Uncharacterized protein (A0A3Q3B0J0), Gallus gallus

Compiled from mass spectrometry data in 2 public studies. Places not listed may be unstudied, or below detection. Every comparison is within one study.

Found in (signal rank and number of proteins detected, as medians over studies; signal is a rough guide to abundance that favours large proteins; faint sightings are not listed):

- midbrain	rank 3500 of 5800 (1 study)
- chondrogenic micromass culture	rank 3800 of 5900 (1 study)

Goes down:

- day 15 vs day 1 of chondrogenic culture [chondrogenic micromass cultures from chicken embryonic limb bud chondroprogenitor cells]: 2-fold (n=3)
- day 6 vs day 1 of chondrogenic culture [chondrogenic micromass cultures from chicken embryonic limb bud chondroprogenitor cells]: 2.2-fold (n=3)